APZ42_025710 OCIA domain-containing protein 1 in Daphnia magna

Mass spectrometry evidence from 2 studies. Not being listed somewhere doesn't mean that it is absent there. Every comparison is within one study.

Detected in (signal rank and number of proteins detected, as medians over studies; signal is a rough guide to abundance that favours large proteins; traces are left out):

whole body [no. 1400 of 4400 (1 study)]
whole organism [no. 1200 of 2300 (1 study)]
gut [no. 2100 of 5000 (1 study)]